ZMO0830 Probable peptidoglycan glycosyltransferase FtsW, Zymomonas mobilis

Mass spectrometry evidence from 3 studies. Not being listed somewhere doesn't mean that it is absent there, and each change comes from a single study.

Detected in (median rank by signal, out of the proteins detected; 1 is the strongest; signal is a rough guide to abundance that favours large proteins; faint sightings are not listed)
cultured cells	#930 of 1600 (3 studies, 370 to 960)

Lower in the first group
100% hydrolysate vs minimal medium, in Zymomonas mobilis ZM4 cultures grown anaerobically: 1.8-fold (n=3)
0.15 M isobutanol vs untreated minimal medium, in Zymomonas mobilis ZM4 cultures grown anaerobically: 6.2-fold (n=4)